MTX1, Metaxin-1 in Bos taurus

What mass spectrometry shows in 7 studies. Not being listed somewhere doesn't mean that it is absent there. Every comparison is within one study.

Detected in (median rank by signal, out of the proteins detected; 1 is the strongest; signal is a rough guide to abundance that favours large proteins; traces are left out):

- kidney — rank 1700 of 5200 (1 study)
- sperm — rank 1100 of 2100 (2 studies)
- granulosa cells — rank 1700 of 4100 (1 study)
- blastocyst — rank 1300 of 2000 (1 study)
- arcuate nucleus — rank 2800 of 4300 (1 study)

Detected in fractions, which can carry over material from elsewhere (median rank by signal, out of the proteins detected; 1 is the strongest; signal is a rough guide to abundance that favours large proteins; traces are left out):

- heart, mitochondria — rank 540 of 3500 (1 study)